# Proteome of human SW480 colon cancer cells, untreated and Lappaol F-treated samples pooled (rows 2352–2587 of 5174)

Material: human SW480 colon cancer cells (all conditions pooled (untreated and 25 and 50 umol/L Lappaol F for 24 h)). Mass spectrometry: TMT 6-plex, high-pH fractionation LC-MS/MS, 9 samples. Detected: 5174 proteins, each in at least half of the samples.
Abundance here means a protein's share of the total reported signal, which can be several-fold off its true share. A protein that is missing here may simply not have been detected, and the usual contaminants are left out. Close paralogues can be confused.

| rank | gene name | accession | name | share (ppm) |
| --- | --- | --- | --- | --- |
| 2352 | GCLM | P48507 | Glutamate--cysteine ligase regulatory subunit | 100 |
| 2353 | SHPK | Q9UHJ6 | Sedoheptulokinase | 100 |
| 2354 | RTF2 | Q9BY42 | Replication termination factor 2 | 100 |
| 2355 | TBC1D4 | O60343 | TBC1 domain family member 4 | 100 |
| 2356 | CYB5R3 | P00387 | NADH-cytochrome b5 reductase 3 | 100 |
| 2357 | SDF2L1 | Q9HCN8 | Stromal cell-derived factor 2-like protein 1 | 100 |
| 2358 | CFAP20 | Q9Y6A4 | Cilia- and flagella-associated protein 20 | 100 |
| 2359 | ANKHD1 | Q8IWZ3 | Ankyrin repeat and KH domain-containing protein 1 | 100 |
| 2360 | RAI14 | Q9P0K7 | Ankycorbin | 100 |
| 2361 | EPB41 | P11171 | Protein 4.1 | 100 |
| 2362 | COG2 | Q14746 | Conserved oligomeric Golgi complex subunit 2 | 100 |
| 2363 | NIPBL | Q6KC79 | Nipped-B-like protein | 100 |
| 2364 | SAMM50 | Q9Y512 | Sorting and assembly machinery component 50 homolog | 100 |
| 2365 | DAG1 | Q14118 | Dystroglycan 1 | 100 |
| 2366 | MKLN1 | Q9UL63 | Muskelin | 100 |
| 2367 | EEF1E1 | O43324 | Eukaryotic translation elongation factor 1 epsilon-1 | 100 |
| 2368 | PPT1 | P50897 | Palmitoyl-protein thioesterase 1 | 100 |
| 2369 | AIF1L | Q9BQI0 | Allograft inflammatory factor 1-like | 100 |
| 2370 | CWC15 | Q9P013 | Spliceosome-associated protein CWC15 homolog | 99 |
| 2371 | CNOT3 | O75175 | CCR4-NOT transcription complex subunit 3 | 99 |
| 2372 | ATG5 | Q9H1Y0 | Autophagy protein 5 | 99 |
| 2373 | NMNAT1 | Q9HAN9 | Nicotinamide/nicotinic acid mononucleotide adenylyltransferase 1 | 99 |
| 2374 | ATP5MK | Q96IX5 | ATP synthase F(0) complex subunit k, mitochondrial | 99 |
| 2375 | SPOUT1 | Q5T280 | 28S rRNA (uridine-N(3))-methyltransferase | 99 |
| 2376 | ABI1 | Q8IZP0 | Abl interactor 1 | 99 |
| 2377 | RABGAP1 | Q9Y3P9 | Rab GTPase-activating protein 1 | 99 |
| 2378 | MED15 | Q96RN5 | Mediator of RNA polymerase II transcription subunit 15 | 99 |
| 2379 | DDX39A | O00148 | ATP-dependent RNA helicase DDX39A | 99 |
| 2380 | PIR | O00625 | Pirin | 99 |
| 2381 | ELP5 | Q8TE02 | Elongator complex protein 5 | 99 |
| 2382 | MRPL3 | P09001 | Large ribosomal subunit protein uL3m | 99 |
| 2383 | CHMP7 | Q8WUX9 | Charged multivesicular body protein 7 | 99 |
| 2384 | HDGFL2 | Q7Z4V5 | Hepatoma-derived growth factor-related protein 2 | 99 |
| 2385 | YTHDC2 | Q9H6S0 | 3'-5' RNA helicase YTHDC2 | 98 |
| 2386 | TIMM10 | P62072 | Mitochondrial import inner membrane translocase subunit Tim10 | 98 |
| 2387 | SMN1 | Q16637 | Survival motor neuron protein | 98 |
| 2388 | ATP5F1D | P30049 | ATP synthase F(1) complex subunit delta, mitochondrial | 98 |
| 2389 | SCAMP4 | Q969E2 | Secretory carrier-associated membrane protein 4 | 98 |
| 2390 | VAV2 | P52735 | Guanine nucleotide exchange factor VAV2 | 98 |
| 2391 | CHP1 | Q99653 | Calcineurin B homologous protein 1 | 98 |
| 2392 | CFL2 | Q9Y281 | Cofilin-2 | 98 |
| 2393 | GTF3C2 | Q8WUA4 | General transcription factor 3C polypeptide 2 | 98 |
| 2394 | USP24 | Q9UPU5 | Ubiquitin carboxyl-terminal hydrolase 24 | 98 |
| 2395 | FAM91A1 | Q658Y4 | Protein FAM91A1 | 98 |
| 2396 | TOX4 | O94842 | TOX high mobility group box family member 4 | 98 |
| 2397 | MRPS27 | Q92552 | Small ribosomal subunit protein mS27 | 98 |
| 2398 | AAGAB | Q6PD74 | Alpha- and gamma-adaptin-binding protein p34 | 98 |
| 2399 | NCSTN | Q92542 | Nicastrin | 98 |
| 2400 | PRPSAP1 | Q14558 | Phosphoribosyl pyrophosphate synthase-associated protein 1 | 98 |
| 2401 | FUCA2 | Q9BTY2 | Plasma alpha-L-fucosidase | 98 |
| 2402 | THOC1 | Q96FV9 | THO complex subunit 1 | 98 |
| 2403 | FAM114A2 | Q9NRY5 | Protein FAM114A2 | 98 |
| 2404 | GID8 | Q9NWU2 | Glucose-induced degradation protein 8 homolog | 98 |
| 2405 | PIH1D1 | Q9NWS0 | PIH1 domain-containing protein 1 | 97 |
| 2406 | USP36 | Q9P275 | Ubiquitin carboxyl-terminal hydrolase 36 | 97 |
| 2407 | MRPL45 | Q9BRJ2 | Large ribosomal subunit protein mL45 | 97 |
| 2408 | POLR3C | Q9BUI4 | DNA-directed RNA polymerase III subunit RPC3 | 97 |
| 2409 | DCK | P27707 | Deoxycytidine kinase | 97 |
| 2410 | PIK3C3 | Q8NEB9 | Phosphatidylinositol 3-kinase catalytic subunit type 3 | 97 |
| 2411 | MAP7 | Q14244 | Ensconsin | 97 |
| 2412 | ALKBH5 | Q6P6C2 | RNA demethylase ALKBH5 | 97 |
| 2413 | PPP1R8 | Q12972 | Nuclear inhibitor of protein phosphatase 1 | 97 |
| 2414 | ILVBL | A1L0T0 | 2-hydroxyacyl-CoA lyase 2 | 97 |
| 2415 | POLR2E | P19388 | DNA-directed RNA polymerases I, II, and III subunit RPABC1 | 97 |
| 2416 | GMPPB | Q9Y5P6 | Mannose-1-phosphate guanylyltransferase catalytic subunit beta | 97 |
| 2417 | PTGR1 | Q14914 | Prostaglandin reductase 1 | 97 |
| 2418 | AP3M1 | Q9Y2T2 | AP-3 complex subunit mu-1 | 97 |
| 2419 | CEP170B | Q9Y4F5 | Centrosomal protein of 170 kDa protein B | 96 |
| 2420 | MAP1B | P46821 | Microtubule-associated protein 1B | 96 |
| 2421 | ASL | P04424 | Argininosuccinate lyase | 96 |
| 2422 | TSEN54 | Q7Z6J9 | tRNA-splicing endonuclease subunit Sen54 | 96 |
| 2423 | RCL1 | Q9Y2P8 | RNA 3'-terminal phosphate cyclase-like protein | 96 |
| 2424 | ANP32E | Q9BTT0 | Acidic leucine-rich nuclear phosphoprotein 32 family member E | 96 |
| 2425 | POLR3B | Q9NW08 | DNA-directed RNA polymerase III subunit RPC2 | 96 |
| 2426 | ATP5MF | P56134 | ATP synthase F(0) complex subunit f, mitochondrial | 96 |
| 2427 | ACSF2 | Q96CM8 | Medium-chain acyl-CoA ligase ACSF2, mitochondrial | 96 |
| 2428 | OSBPL9 | Q96SU4 | Oxysterol-binding protein-related protein 9 | 96 |
| 2429 | CNOT2 | Q9NZN8 | CCR4-NOT transcription complex subunit 2 | 96 |
| 2430 | TMX2 | Q9Y320 | Thioredoxin-related transmembrane protein 2 | 95 |
| 2431 | TRAPPC3 | O43617 | Trafficking protein particle complex subunit 3 | 95 |
| 2432 | INTS4 | Q96HW7 | Integrator complex subunit 4 | 95 |
| 2433 | MRPS35 | P82673 | Small ribosomal subunit protein mS35 | 95 |
| 2434 | SUMO2 | P61956 | Small ubiquitin-related modifier 2 | 95 |
| 2435 | PTP4A2 | Q12974 | Protein tyrosine phosphatase type IVA 2 | 95 |
| 2436 | MTX2 | O75431 | Metaxin-2 | 95 |
| 2437 | DOCK5 | Q9H7D0 | Dedicator of cytokinesis protein 5 | 95 |
| 2438 | DDX52 | Q9Y2R4 | Probable ATP-dependent RNA helicase DDX52 | 95 |
| 2439 | SELENON | Q9NZV5 | Selenoprotein N | 95 |
| 2440 | PIK3R4 | Q99570 | Phosphoinositide 3-kinase regulatory subunit 4 | 95 |
| 2441 | MRPL48 | Q96GC5 | Large ribosomal subunit protein mL48 | 95 |
| 2442 | MAGI1 | Q96QZ7 | Membrane-associated guanylate kinase, WW and PDZ domain-containing protein 1 | 95 |
| 2443 | P4HA2 | O15460 | Prolyl 4-hydroxylase subunit alpha-2 | 95 |
| 2444 | STK38 | Q15208 | Serine/threonine-protein kinase 38 | 95 |
| 2445 | GINS4 | Q9BRT9 | DNA replication complex GINS protein SLD5 | 95 |
| 2446 | NOP53 | Q9NZM5 | Ribosome biogenesis protein NOP53 | 95 |
| 2447 | ARL2 | P36404 | ADP-ribosylation factor-like protein 2 | 95 |
| 2448 | PARVA | Q9NVD7 | Alpha-parvin | 94 |
| 2449 | ANKZF1 | Q9H8Y5 | tRNA endonuclease ANKZF1 | 94 |
| 2450 | GPS1 | Q13098 | COP9 signalosome complex subunit 1 | 94 |
| 2451 | D2HGDH | Q8N465 | D-2-hydroxyglutarate dehydrogenase, mitochondrial | 94 |
| 2452 | M6PR | P20645 | Cation-dependent mannose-6-phosphate receptor | 94 |
| 2453 | SPINT2 | O43291 | Kunitz-type protease inhibitor 2 | 94 |
| 2454 | UQCRFS1/UQCRFS1P1 | P47985 | Cytochrome b-c1 complex subunit Rieske, mitochondrial | 94 |
| 2455 | TMEM263 | Q8WUH6 | Transmembrane protein 263 | 94 |
| 2456 | FNTA | P49354 | Protein farnesyltransferase/geranylgeranyltransferase type-1 subunit alpha | 94 |
| 2457 | MYO18A | Q92614 | Unconventional myosin-XVIIIa | 94 |
| 2458 | NFU1 | Q9UMS0 | NFU1 iron-sulfur cluster scaffold homolog, mitochondrial | 94 |
| 2459 | DNAJC11 | Q9NVH1 | DnaJ homolog subfamily C member 11 | 94 |
| 2460 | EXOSC6 | Q5RKV6 | Exosome complex component MTR3 | 93 |
| 2461 | WDR77 | Q9BQA1 | Methylosome protein WDR77 | 93 |
| 2462 | UBFD1 | O14562 | Ubiquitin domain-containing protein UBFD1 | 93 |
| 2463 | TRMT1L | Q7Z2T5 | tRNA (guanine(27)-N(2))-dimethyltransferase | 93 |
| 2464 | GPN1 | Q9HCN4 | GPN-loop GTPase 1 | 93 |
| 2465 | TBCEL | Q5QJ74 | Tubulin-specific chaperone cofactor E-like protein | 93 |
| 2466 | LAMB1 | P07942 | Laminin subunit beta-1 | 93 |
| 2467 | ALAS1 | P13196 | 5-aminolevulinate synthase, non-specific, mitochondrial | 93 |
| 2468 | LZIC | Q8WZA0 | Protein LZIC | 93 |
| 2469 | NUCB2 | P80303 | Nucleobindin-2 | 93 |
| 2470 | FAM120B | Q96EK7 | Constitutive coactivator of peroxisome proliferator-activated receptor gamma | 93 |
| 2471 | RPL22L1 | Q6P5R6 | Ribosomal protein eL22-like | 93 |
| 2472 | AARSD1 | Q9BTE6 | Alanyl-tRNA editing protein Aarsd1 | 93 |
| 2473 | GTF2H2C/GTF2H2 | Q6P1K8 | General transcription factor IIH subunit 2-like protein | 93 |
| 2474 | PAK1IP1 | Q9NWT1 | p21-activated protein kinase-interacting protein 1 | 93 |
| 2475 | EIF4E2 | O60573 | Eukaryotic translation initiation factor 4E type 2 | 92 |
| 2476 | UBE3C | Q15386 | Ubiquitin-protein ligase E3C | 92 |
| 2477 | YBX3 | P16989 | Y-box-binding protein 3 | 92 |
| 2478 | ASPSCR1 | Q9BZE9 | Tether containing UBX domain for GLUT4 | 92 |
| 2479 | ATP5MG | O75964 | ATP synthase F(0) complex subunit g, mitochondrial | 92 |
| 2480 | AK4 | P27144 | Adenylate kinase 4, mitochondrial | 92 |
| 2481 | SDCBP | O00560 | Syntenin-1 | 92 |
| 2482 | MRTFA | Q969V6 | Myocardin-related transcription factor A | 92 |
| 2483 | ASAP1 | Q9ULH1 | Arf-GAP with SH3 domain, ANK repeat and PH domain-containing protein 1 | 92 |
| 2484 | MAIP1 | Q8WWC4 | m-AAA protease-interacting protein 1, mitochondrial | 92 |
| 2485 | WDR82 | Q6UXN9 | WD repeat-containing protein 82 | 92 |
| 2486 | PSMD8 | P48556 | 26S proteasome non-ATPase regulatory subunit 8 | 92 |
| 2487 | DIS3L2 | Q8IYB7 | DIS3-like exonuclease 2 | 92 |
| 2488 | HIBADH | P31937 | 3-hydroxyisobutyrate dehydrogenase, mitochondrial | 92 |
| 2489 | SFXN3 | Q9BWM7 | Sideroflexin-3 | 92 |
| 2490 | MRPL22 | Q9NWU5 | Large ribosomal subunit protein uL22m | 92 |
| 2491 | FAF1 | Q9UNN5 | FAS-associated factor 1 | 91 |
| 2492 | UNC119B | A6NIH7 | Protein unc-119 homolog B | 91 |
| 2493 | SERPINB5 | P36952 | Serpin B5 | 91 |
| 2494 | ARPC3 | O15145 | Actin-related protein 2/3 complex subunit 3 | 91 |
| 2495 | METTL13 | Q8N6R0 | eEF1A lysine and N-terminal methyltransferase | 91 |
| 2496 | DCUN1D5 | Q9BTE7 | DCN1-like protein 5 | 91 |
| 2497 | MRPL46 | Q9H2W6 | Large ribosomal subunit protein mL46 | 91 |
| 2498 | PIP4K2C | Q8TBX8 | Phosphatidylinositol 5-phosphate 4-kinase type-2 gamma | 91 |
| 2499 | PSMG2 | Q969U7 | Proteasome assembly chaperone 2 | 91 |
| 2500 | TUBG1/TUBG2 | P23258 | Tubulin gamma-1 chain | 91 |
| 2501 | FRYL | O94915 | Protein furry homolog-like | 91 |
| 2502 | BAX | Q07812 | Apoptosis regulator BAX | 91 |
| 2503 | HEBP1 | Q9NRV9 | Heme-binding protein 1 | 91 |
| 2504 | PPP6R1 | Q9UPN7 | Serine/threonine-protein phosphatase 6 regulatory subunit 1 | 91 |
| 2505 | PPHLN1 | Q8NEY8 | Periphilin-1 | 91 |
| 2506 | NUBP1 | P53384 | Cytosolic Fe-S cluster assembly factor NUBP1 | 91 |
| 2507 | PAFAH1B3 | Q15102 | Platelet-activating factor acetylhydrolase IB subunit alpha1 | 91 |
| 2508 | GDA | Q9Y2T3 | Guanine deaminase | 91 |
| 2509 | SEC62 | Q99442 | Translocation protein SEC62 | 91 |
| 2510 | GNA13 | Q14344 | Guanine nucleotide-binding protein subunit alpha-13 | 91 |
| 2511 | DCUN1D1 | Q96GG9 | DCN1-like protein 1 | 91 |
| 2512 | CHEK1 | O14757 | Serine/threonine-protein kinase Chk1 | 90 |
| 2513 | DDAH1 | O94760 | N(G),N(G)-dimethylarginine dimethylaminohydrolase 1 | 90 |
| 2514 | RBBP6 | Q7Z6E9 | E3 ubiquitin-protein ligase RBBP6 | 90 |
| 2515 | CASP8 | Q14790 | Caspase-8 | 90 |
| 2516 | UTP20 | O75691 | Small subunit processome component 20 homolog | 90 |
| 2517 | MRPL4 | Q9BYD3 | Large ribosomal subunit protein uL4m | 90 |
| 2518 | DHODH | Q02127 | Dihydroorotate dehydrogenase (quinone), mitochondrial | 90 |
| 2519 | XPO7 | Q9UIA9 | Exportin-7 | 90 |
| 2520 | RACGAP1 | Q9H0H5 | Rac GTPase-activating protein 1 | 90 |
| 2521 | NOTCH2 | Q04721 | Neurogenic locus notch homolog protein 2 | 90 |
| 2522 | REXO2 | Q9Y3B8 | Oligoribonuclease, mitochondrial | 90 |
| 2523 | MRPL9 | Q9BYD2 | Large ribosomal subunit protein bL9m | 89 |
| 2524 | PPM1B | O75688 | Protein phosphatase 1B | 89 |
| 2525 | BPHL | Q86WA6 | Serine hydrolase BPHL | 89 |
| 2526 | TAOK1 | Q7L7X3 | Serine/threonine-protein kinase TAO1 | 89 |
| 2527 | RTN4 | Q9NQC3 | Reticulon-4 | 89 |
| 2528 | GGA1 | Q9UJY5 | ADP-ribosylation factor-binding protein GGA1 | 89 |
| 2529 | OSBPL3 | Q9H4L5 | Oxysterol-binding protein-related protein 3 | 89 |
| 2530 | NDUFAB1 | O14561 | Acyl carrier protein, mitochondrial | 89 |
| 2531 | MKRN2 | Q9H000 | E3 ubiquitin-protein ligase makorin-2 | 89 |
| 2532 | CANT1 | Q8WVQ1 | Soluble calcium-activated nucleotidase 1 | 89 |
| 2533 | FKBP9 | O95302 | Peptidyl-prolyl cis-trans isomerase FKBP9 | 89 |
| 2534 | NFYC | Q13952 | Nuclear transcription factor Y subunit gamma | 89 |
| 2535 | MRPS21 | P82921 | Small ribosomal subunit protein bS21m | 89 |
| 2536 | PLEKHA5 | Q9HAU0 | Pleckstrin homology domain-containing family A member 5 | 89 |
| 2537 | TLK2 | Q86UE8 | Serine/threonine-protein kinase tousled-like 2 | 89 |
| 2538 | CCZ1/CCZ1B | P86791 | Vacuolar fusion protein CCZ1 homolog | 89 |
| 2539 | LUC7L | Q9NQ29 | Putative RNA-binding protein Luc7-like 1 | 89 |
| 2540 | MPHOSPH8 | Q99549 | M-phase phosphoprotein 8 | 89 |
| 2541 | NCEH1 | Q6PIU2 | Neutral cholesterol ester hydrolase 1 | 89 |
| 2542 | KHDRBS3 | O75525 | KH domain-containing, RNA-binding, signal transduction-associated protein 3 | 89 |
| 2543 | RABEP1 | Q15276 | Rab GTPase-binding effector protein 1 | 89 |
| 2544 | CPS1 | P31327 | Carbamoyl-phosphate synthase [ammonia], mitochondrial | 89 |
| 2545 | SLC25A4 | P12235 | ADP/ATP translocase 1 | 89 |
| 2546 | CEP55 | Q53EZ4 | Centrosomal protein of 55 kDa | 89 |
| 2547 | UBL4A | P11441 | Ubiquitin-like protein 4A | 88 |
| 2548 | NDUFS4 | O43181 | NADH dehydrogenase [ubiquinone] iron-sulfur protein 4, mitochondrial | 88 |
| 2549 | C5orf22 | Q49AR2 | UPF0489 protein C5orf22 | 88 |
| 2550 | COA7 | Q96BR5 | Cytochrome c oxidase assembly factor 7 | 88 |
| 2551 | COA3 | Q9Y2R0 | Cytochrome c oxidase assembly factor 3 homolog, mitochondrial | 88 |
| 2552 | HIRIP3 | Q9BW71 | HIRA-interacting protein 3 | 88 |
| 2553 | RIOK2 | Q9BVS4 | Serine/threonine-protein kinase RIO2 | 88 |
| 2554 | LGMN | Q99538 | Legumain | 88 |
| 2555 | NHLRC2 | Q8NBF2 | NHL repeat-containing protein 2 | 88 |
| 2556 | PRKRA | O75569 | Interferon-inducible double-stranded RNA-dependent protein kinase activator A | 88 |
| 2557 | NDUFS2 | O75306 | NADH dehydrogenase [ubiquinone] iron-sulfur protein 2, mitochondrial | 88 |
| 2558 | DCTN3 | O75935 | Dynactin subunit 3 | 88 |
| 2559 | UBE2H | P62256 | Ubiquitin-conjugating enzyme E2 H | 88 |
| 2560 | LHPP | Q9H008 | Phospholysine phosphohistidine inorganic pyrophosphate phosphatase | 88 |
| 2561 | NDUFA13 | Q9P0J0 | NADH dehydrogenase [ubiquinone] 1 alpha subcomplex subunit 13 | 88 |
| 2562 | OTUD6B | Q8N6M0 | Deubiquitinase OTUD6B | 88 |
| 2563 | MRPS18A | Q9NVS2 | Large ribosomal subunit protein mL66 | 88 |
| 2564 | MAPRE2 | Q15555 | Microtubule-associated protein RP/EB family member 2 | 88 |
| 2565 | ARHGAP10 | A1A4S6 | Rho GTPase-activating protein 10 | 88 |
| 2566 | COG6 | Q9Y2V7 | Conserved oligomeric Golgi complex subunit 6 | 87 |
| 2567 | DIMT1 | Q9UNQ2 | Dimethyladenosine transferase | 87 |
| 2568 | MCTS1 | Q9ULC4 | Malignant T-cell-amplified sequence 1 | 87 |
| 2569 | ENOSF1 | Q7L5Y1 | Mitochondrial enolase superfamily member 1 | 87 |
| 2570 | PARD3 | Q8TEW0 | Partitioning defective 3 homolog | 87 |
| 2571 | BROX | Q5VW32 | BRO1 domain-containing protein BROX | 87 |
| 2572 | ARMT1 | Q9H993 | Damage-control phosphatase ARMT1 | 87 |
| 2573 | LRCH3 | Q96II8 | DISP complex protein LRCH3 | 87 |
| 2574 | MBOAT7 | Q96N66 | Membrane-bound acylglycerophosphatidylinositol O-acyltransferase MBOAT7 | 87 |
| 2575 | MCAT | Q8IVS2 | Malonyl-CoA-acyl carrier protein transacylase, mitochondrial | 87 |
| 2576 | CBFB | Q13951 | Core-binding factor subunit beta | 87 |
| 2577 | FBXO3 | Q9UK99 | F-box only protein 3 | 87 |
| 2578 | TRMT6 | Q9UJA5 | tRNA (adenine(58)-N(1))-methyltransferase non-catalytic subunit TRM6 | 87 |
| 2579 | NUSAP1 | Q9BXS6 | Nucleolar and spindle-associated protein 1 | 86 |
| 2580 | SCAF4 | O95104 | SR-related and CTD-associated factor 4 | 86 |
| 2581 | ITGA5 | P08648 | Integrin alpha-5 | 86 |
| 2582 | CARMIL2 | Q6F5E8 | Capping protein, Arp2/3 and myosin-I linker protein 2 | 86 |
| 2583 | C12orf57 | Q99622 | Protein C10 | 86 |
| 2584 | NUDCD1 | Q96RS6 | NudC domain-containing protein 1 | 86 |
| 2585 | LCMT1 | Q9UIC8 | Leucine carboxyl methyltransferase 1 | 86 |
| 2586 | TIMM9 | Q9Y5J7 | Mitochondrial import inner membrane translocase subunit Tim9 | 86 |
| 2587 | MT1X | P80297 | Metallothionein-1X | 86 |